PF3D7_0823300 (histone acetyltransferase), Plasmodium falciparum [Q8IB67]

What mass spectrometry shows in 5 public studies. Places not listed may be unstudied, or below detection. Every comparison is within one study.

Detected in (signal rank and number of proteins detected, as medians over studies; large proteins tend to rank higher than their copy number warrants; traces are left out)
• asexual blood stage (Plasmodium falciparum with Homo sapiens): rank 1100 of 5900 (1 study)
• gametocytes: rank 1200 of 4300 (1 study)
• cultured cells: rank 1200 of 3800 (2 studies, 670 to 1700)
• cultured cells (Plasmodium falciparum with Homo sapiens): rank 1200 of 2500 (1 study)

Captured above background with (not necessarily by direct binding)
• PHD2-GFP pull-down vs control beads [GFP-trap pull-downs from nuclear extract of mixed-stage asexual Plasmodium falciparum 3D7 parasites]: 17-fold (n=4)
• BDP1-GFP pull-down vs control beads [GFP-trap pull-downs from nuclear extract of mixed-stage asexual Plasmodium falciparum 3D7 parasites]: 4.4-fold (n=4)
• PF3D7_0306100-GFP pull-down vs control beads [GFP-trap pull-downs from nuclear extract of mixed-stage asexual Plasmodium falciparum 3D7 parasites]: 9-fold (n=4)
• PF3D7_1225200-GFP pull-down vs control beads [GFP-trap pull-downs from nuclear extract of mixed-stage asexual Plasmodium falciparum 3D7 parasites]: 7.5-fold (n=4); this study has 3 more such comparisons